== Caenorhabditis elegans CELE_ZK970.7 (SXP/RAL-2 family protein Ani s 5-like cation-binding domain-containing protein) [Q23683] ==

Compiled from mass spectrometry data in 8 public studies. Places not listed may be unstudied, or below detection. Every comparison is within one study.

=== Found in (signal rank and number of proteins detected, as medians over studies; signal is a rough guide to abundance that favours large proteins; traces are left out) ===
- adult worm	#760 of 1900 (1 study)
- whole organism	#1400 of 3500 (2 studies, 1200 to 1600)
- whole body	#2500 of 4900 (2 studies, 2300 to 2700)

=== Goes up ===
- adult day 10 vs adult day 1 — single whole adult Caenorhabditis elegans worms — quantified only in Day 10 (n=10)
- adult day 5 vs adult day 1 — single whole adult Caenorhabditis elegans worms — quantified only in Day 5 (n=11)
- UV-B (60 mJ/cm2, 6 h) vs mock treatment — whole L1 larvae of Caenorhabditis elegans (wild type N2) — 40× (n=5)
- UV-B (60 mJ/cm2, 6 h) vs mock treatment — whole L1 larvae of Caenorhabditis elegans lin-52(n771) mutants — 25× (n=5)
- day 5 vs day 1 of adulthood, wild type — whole adult C. elegans worms — 2.1× (n=4)
- day 15 vs day 1 of adulthood, wild type — whole adult C. elegans worms — 3.4× (n=4)
- adult day 12 vs adult day 2, both control RNAi — whole adult Caenorhabditis elegans worms fed E. coli HT115 — 17× (n=5)
- 200 µg/mL silica nanoparticles vs water mock control — whole 4-day-old adult Caenorhabditis elegans EG1285 unc-47p::GFP GABAergic reporter worms — 1.9× (n=6)
- cisplatin (300 ug/ml, 6 h) vs untreated — 1-day-old adult Caenorhabditis elegans wild-type worms — 9× (n=4)

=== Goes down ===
- daf-2(e1370) vs wild type, both at day 15 of adulthood — whole adult C. elegans worms — 1.7× (n=4)